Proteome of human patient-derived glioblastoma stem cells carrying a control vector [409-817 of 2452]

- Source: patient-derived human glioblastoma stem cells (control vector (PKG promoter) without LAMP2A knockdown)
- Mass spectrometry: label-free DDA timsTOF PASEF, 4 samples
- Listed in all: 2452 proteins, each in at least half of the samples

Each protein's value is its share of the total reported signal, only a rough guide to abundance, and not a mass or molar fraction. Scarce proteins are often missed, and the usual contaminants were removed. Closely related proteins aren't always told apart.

rank,gene,description,amount (%)
409,TMED9,Transmembrane emp24 domain-containing protein 9,0.039
410,DLST,"Dihydrolipoyllysine-residue succinyltransferase component of 2-oxoglutarate dehydrogenase complex, mitochondrial",0.039
411,RPL5,Large ribosomal subunit protein uL18,0.039
412,ITGAV,Integrin alpha-V,0.039
413,HNRNPUL1,Heterogeneous nuclear ribonucleoprotein U-like protein 1,0.039
414,TAF15,TATA-binding protein-associated factor 2N,0.039
415,ECHS1,"Enoyl-CoA hydratase, mitochondrial",0.039
416,DPM1,Dolichol-phosphate mannosyltransferase subunit 1,0.039
417,SRPRA,Signal recognition particle receptor subunit alpha,0.038
418,PSMD2,26S proteasome non-ATPase regulatory subunit 2,0.038
419,RPL21,Large ribosomal subunit protein eL21,0.038
420,CIT,Citron Rho-interacting kinase,0.038
421,RPS3A,Small ribosomal subunit protein eS1,0.038
422,SCARB2,Lysosome membrane protein 2,0.038
423,MLEC,Malectin,0.038
424,ASPH,Aspartyl/asparaginyl beta-hydroxylase,0.038
425,OPA1,"Dynamin-like GTPase OPA1, mitochondrial",0.037
426,RBBP7,Histone-binding protein RBBP7,0.037
427,TECR,Very-long-chain enoyl-CoA reductase,0.037
428,PDHA1,"Pyruvate dehydrogenase E1 component subunit alpha, somatic form, mitochondrial",0.037
429,PRDX3,"Thioredoxin-dependent peroxide reductase, mitochondrial",0.037
430,SEC63,Translocation protein SEC63 homolog,0.037
431,RPLP1,Large ribosomal subunit protein P1,0.037
432,ACADM,"Medium-chain specific acyl-CoA dehydrogenase, mitochondrial",0.037
433,LMAN1,Protein ERGIC-53,0.037
434,IDH3B,"Isocitrate dehydrogenase [NAD] subunit beta, mitochondrial",0.037
435,DYNC1H1,Cytoplasmic dynein 1 heavy chain 1,0.037
436,RPL10A,Large ribosomal subunit protein uL1,0.037
437,TMX1,Thioredoxin-related transmembrane protein 1,0.036
438,LMAN2,Vesicular integral-membrane protein VIP36,0.036
439,TMX3,Protein disulfide-isomerase TMX3,0.036
440,ALDH7A1,Alpha-aminoadipic semialdehyde dehydrogenase,0.036
441,HP1BP3,Heterochromatin protein 1-binding protein 3,0.036
442,RPL19,Large ribosomal subunit protein eL19,0.036
443,RPS18,Small ribosomal subunit protein uS13,0.036
444,SUCLA2,"Succinate--CoA ligase [ADP-forming] subunit beta, mitochondrial",0.035
445,ACIN1,Apoptotic chromatin condensation inducer in the nucleus,0.035
446,ACAD9,"Complex I assembly factor ACAD9, mitochondrial",0.035
447,CAPRIN1,Caprin-1,0.035
448,UCHL1,Ubiquitin carboxyl-terminal hydrolase isozyme L1,0.035
449,RPS6,Small ribosomal subunit protein eS6,0.035
450,U2AF1/U2AF1L4,Splicing factor U2AF 35 kDa subunit,0.035
451,SF3A1,Splicing factor 3A subunit 1,0.035
452,ITGB4,Integrin beta-4,0.035
453,RAC1/RAC2,Ras-related C3 botulinum toxin substrate 1,0.035
454,MCCC2,"Methylcrotonoyl-CoA carboxylase beta chain, mitochondrial",0.035
455,NDUFS1,"NADH-ubiquinone oxidoreductase 75 kDa subunit, mitochondrial",0.035
456,NDUFS3,"NADH dehydrogenase [ubiquinone] iron-sulfur protein 3, mitochondrial",0.035
457,SLC25A10,Mitochondrial dicarboxylate carrier,0.035
458,XPO1,Exportin-1,0.035
459,AP2A2,AP-2 complex subunit alpha-2,0.035
460,RPS5,Small ribosomal subunit protein uS7,0.034
461,GNAI3,Guanine nucleotide-binding protein G(i) subunit alpha-3,0.034
462,RPS16,Small ribosomal subunit protein uS9,0.034
463,NUP155,Nuclear pore complex protein Nup155,0.034
464,SLC25A13,"Electrogenic aspartate/glutamate antiporter SLC25A13, mitochondrial",0.034
465,CD81,CD81 antigen,0.034
466,DDB1,DNA damage-binding protein 1,0.034
467,SQSTM1,Sequestosome-1,0.034
468,RPS24,Small ribosomal subunit protein eS24,0.034
469,G6PD,Glucose-6-phosphate 1-dehydrogenase,0.034
470,DEK,Protein DEK,0.034
471,CENPB,Major centromere autoantigen B,0.034
472,RAB1A,Ras-related protein Rab-1A,0.033
473,AK2,"Adenylate kinase 2, mitochondrial",0.033
474,TMEM33,Transmembrane protein 33,0.033
475,KPNA2,Importin subunit alpha-1,0.033
476,GTF2I,General transcription factor II-I,0.033
477,RPL14,Large ribosomal subunit protein eL14,0.033
478,LAP3,Cytosol aminopeptidase,0.033
479,CBX1,Chromobox protein homolog 1,0.033
480,RPS2,Small ribosomal subunit protein uS5,0.033
481,RPL22,Large ribosomal subunit protein eL22,0.033
482,CRAT,Carnitine O-acetyltransferase,0.033
483,SMC1A,Structural maintenance of chromosomes protein 1A,0.032
484,RPL24,Large ribosomal subunit protein eL24,0.032
485,SCCPDH,Saccharopine dehydrogenase-like oxidoreductase,0.032
486,TMCO1,Calcium load-activated calcium channel,0.032
487,EMC1,ER membrane protein complex subunit 1,0.032
488,HNRNPH3,Heterogeneous nuclear ribonucleoprotein H3,0.032
489,DLAT,"Dihydrolipoyllysine-residue acetyltransferase component of pyruvate dehydrogenase complex, mitochondrial",0.032
490,RPL28,Large ribosomal subunit protein eL28,0.032
491,MAVS,Mitochondrial antiviral-signaling protein,0.032
492,RANBP2,E3 SUMO-protein ligase RanBP2,0.032
493,SLC4A7,Sodium bicarbonate cotransporter 3,0.032
494,NCLN,BOS complex subunit NCLN,0.032
495,CDC42,Cell division control protein 42 homolog,0.032
496,SUCLG2,"Succinate--CoA ligase [GDP-forming] subunit beta, mitochondrial",0.032
497,SCFD1,Sec1 family domain-containing protein 1,0.031
498,ZNF326,DBIRD complex subunit ZNF326,0.031
499,SAMM50,Sorting and assembly machinery component 50 homolog,0.031
500,TPM1,Tropomyosin alpha-1 chain,0.031
501,DAD1,Dolichyl-diphosphooligosaccharide--protein glycosyltransferase subunit DAD1,0.031
502,U2SURP,U2 snRNP-associated SURP motif-containing protein,0.031
503,SEC61A1,Protein transport protein Sec61 subunit alpha isoform 1,0.031
504,RAB10,Ras-related protein Rab-10,0.031
505,RPLP2,Large ribosomal subunit protein P2,0.031
506,PGK1,Phosphoglycerate kinase 1,0.031
507,ALDH1B1,"Aldehyde dehydrogenase X, mitochondrial",0.031
508,RPS8,Small ribosomal subunit protein eS8,0.031
509,DAP3,Small ribosomal subunit protein mS29,0.031
510,RCC1,Regulator of chromosome condensation,0.031
511,CRTAP,Cartilage-associated protein,0.031
512,RPL27,Large ribosomal subunit protein eL27,0.031
513,RAB18,Ras-related protein Rab-18,0.031
514,MRPL12,Large ribosomal subunit protein bL12m,0.03
515,NT5DC3,5'-nucleotidase domain-containing protein 3,0.03
516,BDH1,"D-beta-hydroxybutyrate dehydrogenase, mitochondrial",0.03
517,ECI1,"Enoyl-CoA delta isomerase 1, mitochondrial",0.03
518,YARS2,"Tyrosine--tRNA ligase, mitochondrial",0.03
519,RSL1D1,Ribosomal L1 domain-containing protein 1,0.03
520,ERP44,Endoplasmic reticulum resident protein 44,0.03
521,PPA2,"Inorganic pyrophosphatase 2, mitochondrial",0.03
522,SRSF4,Serine/arginine-rich splicing factor 4,0.03
523,TIMM50,Mitochondrial import inner membrane translocase subunit TIM50,0.03
524,DDX18,ATP-dependent RNA helicase DDX18,0.03
525,RPL23,Large ribosomal subunit protein uL14,0.03
526,PRPF40A,Pre-mRNA-processing factor 40 homolog A,0.029
527,ANXA5,Annexin A5,0.029
528,PDP1,"[Pyruvate dehydrogenase [acetyl-transferring]]-phosphatase 1, mitochondrial",0.029
529,LARS1,"Leucine--tRNA ligase, cytoplasmic",0.029
530,RPL13A,Large ribosomal subunit protein uL13,0.029
531,RER1,Protein RER1,0.029
532,RNPS1,RNA-binding protein with serine-rich domain 1,0.029
533,DHX30,ATP-dependent RNA helicase DHX30,0.029
534,CD109,CD109 antigen,0.029
535,SLC25A4,ADP/ATP translocase 1,0.029
536,HDAC1,Histone deacetylase 1,0.029
537,RUVBL1,RuvB-like 1,0.029
538,CYCS,Cytochrome c,0.029
539,SEC61B,Protein transport protein Sec61 subunit beta,0.029
540,ACSL4,Long-chain-fatty-acid--CoA ligase 4,0.029
541,UBXN4,UBX domain-containing protein 4,0.029
542,MT-CO2,Cytochrome c oxidase subunit 2,0.028
543,GPC4,Glypican-4,0.028
544,RPS13,Small ribosomal subunit protein uS15,0.028
545,GFM1,"Elongation factor G, mitochondrial",0.028
546,RDH11,Retinol dehydrogenase 11,0.028
547,S100A6,Protein S100-A6,0.028
548,BAZ1B,Tyrosine-protein kinase BAZ1B,0.028
549,TOP2B,DNA topoisomerase 2-beta,0.027
550,GOLGB1,Golgin subfamily B member 1,0.027
551,SFXN3,Sideroflexin-3,0.027
552,LBR,Delta(14)-sterol reductase LBR,0.027
553,NAPA,Alpha-soluble NSF attachment protein,0.027
554,RPL30,Large ribosomal subunit protein eL30,0.027
555,SSBP1,"Single-stranded DNA-binding protein, mitochondrial",0.027
556,CSNK2A1/CSNK2A3,Casein kinase II subunit alpha,0.027
557,RPL11,Large ribosomal subunit protein uL5,0.027
558,CAPZA1,F-actin-capping protein subunit alpha-1,0.027
559,SPCS2,Signal peptidase complex subunit 2,0.027
560,CCDC47,PAT complex subunit CCDC47,0.027
561,RPS19,Small ribosomal subunit protein eS19,0.026
562,HSDL2,Hydroxysteroid dehydrogenase-like protein 2,0.026
563,NUP205,Nuclear pore complex protein Nup205,0.026
564,ALDH3A2,Aldehyde dehydrogenase family 3 member A2,0.026
565,CALD1,Caldesmon,0.026
566,THY1,Thy-1 membrane glycoprotein,0.026
567,PGD,"6-phosphogluconate dehydrogenase, decarboxylating",0.026
568,VAMP3,Vesicle-associated membrane protein 3,0.026
569,STT3A,Dolichyl-diphosphooligosaccharide--protein glycosyltransferase subunit STT3A,0.026
570,UFL1,E3 UFM1-protein ligase 1,0.026
571,GBA1,Lysosomal acid glucosylceramidase,0.026
572,WDR1,WD repeat-containing protein 1,0.026
573,DARS2,"Aspartate--tRNA ligase, mitochondrial",0.026
574,GNA11,Guanine nucleotide-binding protein subunit alpha-11,0.026
575,NUP98,Nuclear pore complex protein Nup98-Nup96,0.026
576,GLB1,Beta-galactosidase,0.026
577,TAP1,Antigen peptide transporter 1,0.026
578,PNN,Pinin,0.026
579,LAMP1,Lysosome-associated membrane glycoprotein 1,0.026
580,PRAF2,PRA1 family protein 2,0.025
581,PCYOX1,Prenylcysteine oxidase 1,0.025
582,ACOT7,Cytosolic acyl coenzyme A thioester hydrolase,0.025
583,AP2A1,AP-2 complex subunit alpha-1,0.025
584,EGFR,Epidermal growth factor receptor,0.025
585,RHOG,Rho-related GTP-binding protein RhoG,0.025
586,DDRGK1,DDRGK domain-containing protein 1,0.025
587,CHP1,Calcineurin B homologous protein 1,0.025
588,MACF1,"Microtubule-actin cross-linking factor 1, isoforms 1/2/3/4/5",0.025
589,FSCN1,Fascin,0.025
590,SNRPD2,Small nuclear ribonucleoprotein Sm D2,0.025
591,ELOVL1,Very long chain fatty acid elongase 1,0.025
592,MAGOHB/MAGOH,Protein mago nashi homolog 2,0.025
593,ATP5MG,"ATP synthase F(0) complex subunit g, mitochondrial",0.025
594,RACK1,Small ribosomal subunit protein RACK1,0.025
595,NOP2,28S rRNA (cytosine(4447)-C(5))-methyltransferase,0.025
596,RBM39,RNA-binding protein 39,0.025
597,RPS15A,Small ribosomal subunit protein uS8,0.025
598,TARDBP,TAR DNA-binding protein 43,0.025
599,HIBADH,"3-hydroxyisobutyrate dehydrogenase, mitochondrial",0.025
600,MTDH,Protein LYRIC,0.025
601,XRN2,5'-3' exoribonuclease 2,0.025
602,PON2,Serum paraoxonase/arylesterase 2,0.024
603,HSPE1,"10 kDa heat shock protein, mitochondrial",0.024
604,SSR1,Translocon-associated protein subunit alpha,0.024
605,TRMT10C,tRNA methyltransferase 10 homolog C,0.024
606,GRSF1,G-rich sequence factor 1,0.024
607,PNPT1,"Polyribonucleotide nucleotidyltransferase 1, mitochondrial",0.024
608,MYO1B,Unconventional myosin-Ib,0.024
609,HNRNPH2,Heterogeneous nuclear ribonucleoprotein H2,0.024
610,TLN1,Talin-1,0.024
611,EIF3A,Eukaryotic translation initiation factor 3 subunit A,0.024
612,TOMM40,Mitochondrial import receptor subunit TOM40 homolog,0.024
613,SEC61G,Protein transport protein Sec61 subunit gamma,0.024
614,EEF1D,Elongation factor 1-delta,0.024
615,CD63,CD63 antigen,0.024
616,NUP160,Nuclear pore complex protein Nup160,0.024
617,GARS1,Glycine--tRNA ligase,0.024
618,MAN2A1,Alpha-mannosidase 2,0.024
619,PCNA,Proliferating cell nuclear antigen,0.023
620,NDUFA9,"NADH dehydrogenase [ubiquinone] 1 alpha subcomplex subunit 9, mitochondrial",0.023
621,SMU1,WD40 repeat-containing protein SMU1,0.023
622,ATAD3A,ATPase family AAA domain-containing protein 3A,0.023
623,ABHD12,Lysophosphatidylserine lipase ABHD12,0.023
624,CYP51A1,Lanosterol 14-alpha demethylase,0.023
625,ACTR3,Actin-related protein 3,0.023
626,SCAMP3,Secretory carrier-associated membrane protein 3,0.023
627,AGK,"Acylglycerol kinase, mitochondrial",0.023
628,ECI2,Enoyl-CoA delta isomerase 2,0.023
629,HNRNPF,Heterogeneous nuclear ribonucleoprotein F,0.023
630,CD9,CD9 antigen,0.023
631,ITGA6,Integrin alpha-6,0.023
632,ATP6V1A,V-type proton ATPase catalytic subunit A,0.023
633,SRSF9,Serine/arginine-rich splicing factor 9,0.023
634,TMED2,Transmembrane emp24 domain-containing protein 2,0.023
635,CLPTM1,Putative lipid scramblase CLPTM1,0.023
636,PGRMC2,Membrane-associated progesterone receptor component 2,0.023
637,RPL9,Large ribosomal subunit protein uL6,0.023
638,EPRS1,Bifunctional glutamate/proline--tRNA ligase,0.023
639,MAP4,Microtubule-associated protein 4,0.023
640,STIM1,Stromal interaction molecule 1,0.022
641,NUDT21,Cleavage and polyadenylation specificity factor subunit 5,0.022
642,DLG1,Disks large homolog 1,0.022
643,HSPA4,Heat shock 70 kDa protein 4,0.022
644,ATP5MK,"ATP synthase F(0) complex subunit k, mitochondrial",0.022
645,ECE1,Endothelin-converting enzyme 1,0.022
646,RPL8,Large ribosomal subunit protein uL2,0.022
647,MARCKSL1,MARCKS-related protein,0.022
648,CHCHD3,MICOS complex subunit MIC19,0.022
649,HCCS,Holocytochrome c-type synthase,0.022
650,NUP133,Nuclear pore complex protein Nup133,0.022
651,LMF2,Lipase maturation factor 2,0.022
652,NIPSNAP1,Protein NipSnap homolog 1,0.022
653,SYNE2,Nesprin-2,0.022
654,AP2M1,AP-2 complex subunit mu,0.022
655,CTSB,Cathepsin B,0.022
656,CERS2,Ceramide synthase 2,0.022
657,CFL1,Cofilin-1,0.022
658,GNS,N-acetylglucosamine-6-sulfatase,0.022
659,PRPF6,Pre-mRNA-processing factor 6,0.022
660,DIABLO,Diablo IAP-binding mitochondrial protein,0.022
661,RPL35A,Large ribosomal subunit protein eL33,0.022
662,AK3,"GTP:AMP phosphotransferase AK3, mitochondrial",0.022
663,OSBPL8,Oxysterol-binding protein-related protein 8,0.022
664,PTGES2,Prostaglandin E synthase 2,0.022
665,BCAT2,"Branched-chain-amino-acid aminotransferase, mitochondrial",0.022
666,SOD2,"Superoxide dismutase [Mn], mitochondrial",0.022
667,RPL26/RPL26L1,Large ribosomal subunit protein uL24,0.022
668,EIF2S3/EIF2S3B,Eukaryotic translation initiation factor 2 subunit 3,0.022
669,PSMD11,26S proteasome non-ATPase regulatory subunit 11,0.021
670,GNA13,Guanine nucleotide-binding protein subunit alpha-13,0.021
671,RAB35,Ras-related protein Rab-35,0.021
672,TOR1A,Torsin-1A,0.021
673,COL6A1,Collagen alpha-1(VI) chain,0.021
674,ERGIC1,Endoplasmic reticulum-Golgi intermediate compartment protein 1,0.021
675,RAB5A,Ras-related protein Rab-5A,0.021
676,VCL,Vinculin,0.021
677,CD99,CD99 antigen,0.021
678,NAP1L4,Nucleosome assembly protein 1-like 4,0.021
679,TFAM,"Transcription factor A, mitochondrial",0.021
680,SNRPN/SNRPB,Small nuclear ribonucleoprotein-associated protein N,0.021
681,H1-10,Histone H1.10,0.021
682,PICALM,Phosphatidylinositol-binding clathrin assembly protein,0.021
683,RPS11,Small ribosomal subunit protein uS17,0.021
684,GPI,Glucose-6-phosphate isomerase,0.021
685,H1-4,Histone H1.4,0.021
686,AFG3L2,Mitochondrial inner membrane m-AAA protease component AFG3L2,0.021
687,HEXB,Beta-hexosaminidase subunit beta,0.021
688,SLC12A2,Solute carrier family 12 member 2,0.021
689,IARS1,"Isoleucine--tRNA ligase, cytoplasmic",0.021
690,TPI1,Triosephosphate isomerase,0.021
691,OCIAD1,OCIA domain-containing protein 1,0.021
692,SEC11A,Signal peptidase complex catalytic subunit SEC11A,0.021
693,MSMO1,Methylsterol monooxygenase 1,0.021
694,CDC5L,Cell division cycle 5-like protein,0.021
695,ABCB7,"Iron-sulfur clusters transporter ABCB7, mitochondrial",0.021
696,PC,"Pyruvate carboxylase, mitochondrial",0.021
697,SUCLG1,"Succinate--CoA ligase [ADP/GDP-forming] subunit alpha, mitochondrial",0.021
698,FKBP9,Peptidyl-prolyl cis-trans isomerase FKBP9,0.021
699,SEPTIN7,Septin-7,0.021
700,SNRPA1,U2 small nuclear ribonucleoprotein A',0.021
701,MT-ATP6,ATP synthase F(0) complex subunit a,0.02
702,NUCB2,Nucleobindin-2,0.02
703,RPL32,Large ribosomal subunit protein eL32,0.02
704,ATP5F1D,"ATP synthase F(1) complex subunit delta, mitochondrial",0.02
705,NCBP1,Nuclear cap-binding protein subunit 1,0.02
706,NUP153,Nuclear pore complex protein Nup153,0.02
707,ZFR,Zinc finger RNA-binding protein,0.02
708,SUMF2,Inactive C-alpha-formylglycine-generating enzyme 2,0.02
709,ECH1,"Delta(3,5)-Delta(2,4)-dienoyl-CoA isomerase, mitochondrial",0.02
710,RPL12,Large ribosomal subunit protein uL11,0.02
711,SNRPE,Small nuclear ribonucleoprotein E,0.02
712,ARF1/ARF3,ADP-ribosylation factor 1,0.02
713,ERO1A,ERO1-like protein alpha,0.02
714,TAP2,Antigen peptide transporter 2,0.02
715,COPA,Coatomer subunit alpha,0.02
716,GSTK1,Glutathione S-transferase kappa 1,0.02
717,SCRIB,Protein scribble homolog,0.02
718,STXBP3,Syntaxin-binding protein 3,0.02
719,FKBP10,Peptidyl-prolyl cis-trans isomerase FKBP10,0.02
720,TMEM167A,Protein kish-A,0.02
721,ESYT2,Extended synaptotagmin-2,0.02
722,GLG1,Golgi apparatus protein 1,0.02
723,SNRPA,U1 small nuclear ribonucleoprotein A,0.02
724,LGALS3,Galectin-3,0.02
725,RPL10,Large ribosomal subunit protein uL16,0.02
726,RTN3,Reticulon-3,0.02
727,VAT1,Synaptic vesicle membrane protein VAT-1 homolog,0.019
728,RAB21,Ras-related protein Rab-21,0.019
729,CEND1,Cell cycle exit and neuronal differentiation protein 1,0.019
730,SF3A3,Splicing factor 3A subunit 3,0.019
731,TOR1AIP1,Torsin-1A-interacting protein 1,0.019
732,DERL1,Derlin-1,0.019
733,ARMCX3,Armadillo repeat-containing X-linked protein 3,0.019
734,CLGN,Calmegin,0.019
735,CCAR1,Cell division cycle and apoptosis regulator protein 1,0.019
736,MYBBP1A,Myb-binding protein 1A,0.019
737,REEP5,Receptor expression-enhancing protein 5,0.019
738,MRPS9,Small ribosomal subunit protein uS9m,0.019
739,RAD21,Double-strand-break repair protein rad21 homolog,0.019
740,CNPY2,Protein canopy homolog 2,0.019
741,SRRM1,Serine/arginine repetitive matrix protein 1,0.019
742,PYCR1,"Pyrroline-5-carboxylate reductase 1, mitochondrial",0.019
743,PIGS,GPI-anchor transamidase component PIGS,0.019
744,ELOVL5,Very long chain fatty acid elongase 5,0.019
745,EIF3B,Eukaryotic translation initiation factor 3 subunit B,0.019
746,TMED7,Transmembrane emp24 domain-containing protein 7,0.019
747,CIRBP,Cold-inducible RNA-binding protein,0.018
748,RPL27A,Large ribosomal subunit protein uL15,0.018
749,GPAT3,Glycerol-3-phosphate acyltransferase 3,0.018
750,SLC1A4,Neutral amino acid transporter A,0.018
751,RPL37A,Large ribosomal subunit protein eL43,0.018
752,SMARCC2,SWI/SNF complex subunit SMARCC2,0.018
753,MRPS27,Small ribosomal subunit protein mS27,0.018
754,CD59,CD59 glycoprotein,0.018
755,SLTM,SAFB-like transcription modulator,0.018
756,UQCRFS1/UQCRFS1P1,"Cytochrome b-c1 complex subunit Rieske, mitochondrial",0.018
757,RPS17,Small ribosomal subunit protein eS17,0.018
758,PTK7,Inactive tyrosine-protein kinase 7,0.018
759,DAZAP1,DAZ-associated protein 1,0.018
760,GDI2,Rab GDP dissociation inhibitor beta,0.018
761,KPNA4,Importin subunit alpha-3,0.018
762,ARL8B,ADP-ribosylation factor-like protein 8B,0.018
763,CPT2,"Carnitine O-palmitoyltransferase 2, mitochondrial",0.018
764,PCBP1,Poly(rC)-binding protein 1,0.018
765,NDUFA13,NADH dehydrogenase [ubiquinone] 1 alpha subcomplex subunit 13,0.018
766,FLNB,Filamin-B,0.018
767,DNAJC11,DnaJ homolog subfamily C member 11,0.018
768,COX6C,Cytochrome c oxidase subunit 6C,0.018
769,RBM25,RNA-binding protein 25,0.018
770,GTPBP4,GTP-binding protein 4,0.017
771,PTGFRN,Prostaglandin F2 receptor negative regulator,0.017
772,SCD5,Stearoyl-CoA desaturase 5,0.017
773,TBRG4,FAST kinase domain-containing protein 4,0.017
774,CDKN2A,Tumor suppressor ARF,0.017
775,TMEM109,Voltage-gated monoatomic cation channel TMEM109,0.017
776,RMDN3,Regulator of microtubule dynamics protein 3,0.017
777,CBX5,Chromobox protein homolog 5,0.017
778,NME2/NME2P1,Nucleoside diphosphate kinase B,0.017
779,MCAM,Cell surface glycoprotein MUC18,0.017
780,RARS1,"Arginine--tRNA ligase, cytoplasmic",0.017
781,NDUFAB1,"Acyl carrier protein, mitochondrial",0.017
782,SEPTIN9,Septin-9,0.017
783,NUP107,Nuclear pore complex protein Nup107,0.017
784,QARS1,Glutamine--tRNA ligase,0.017
785,H1-3,Histone H1.3,0.017
786,RDX,Radixin,0.017
787,BIRC5,Baculoviral IAP repeat-containing protein 5,0.017
788,SLC25A22,Mitochondrial glutamate carrier 1,0.017
789,MX1,Interferon-induced GTP-binding protein Mx1,0.017
790,SRP68,Signal recognition particle subunit SRP68,0.017
791,SRRT,Serrate RNA effector molecule homolog,0.017
792,IGF2R,Cation-independent mannose-6-phosphate receptor,0.017
793,EIF3E,Eukaryotic translation initiation factor 3 subunit E,0.017
794,POFUT1,GDP-fucose protein O-fucosyltransferase 1,0.017
795,PRKAR1A,cAMP-dependent protein kinase type I-alpha regulatory subunit,0.017
796,RPL35,Large ribosomal subunit protein uL29,0.017
797,LARS2,"Leucine--tRNA ligase, mitochondrial",0.016
798,ACSL1,Long-chain-fatty-acid--CoA ligase 1,0.016
799,CPSF6,Cleavage and polyadenylation specificity factor subunit 6,0.016
800,RPL29,Large ribosomal subunit protein eL29,0.016
801,CLIC1,Chloride intracellular channel protein 1,0.016
802,DNAJB11,DnaJ homolog subfamily B member 11,0.016
803,TAGLN2,Transgelin-2,0.016
804,RPS14,Small ribosomal subunit protein uS11,0.016
805,PPP2CA/PPP2CB,Serine/threonine-protein phosphatase 2A catalytic subunit alpha isoform,0.016
806,ISOC2,Isochorismatase domain-containing protein 2,0.016
807,NT5DC2,5'-nucleotidase domain-containing protein 2,0.016
808,ASAH1,Acid ceramidase,0.016
809,ADGRE5,Adhesion G protein-coupled receptor E5,0.016
810,EIF3M,Eukaryotic translation initiation factor 3 subunit M,0.016
811,ACLY,ATP-citrate synthase,0.016
812,SRSF10,Serine/arginine-rich splicing factor 10,0.016
813,TPM4,Tropomyosin alpha-4 chain,0.016
814,NUP85,Nuclear pore complex protein Nup85,0.016
815,RPL31,Large ribosomal subunit protein eL31,0.016
816,HMGB2,High mobility group protein B2,0.016
817,DKC1,H/ACA ribonucleoprotein complex subunit DKC1,0.016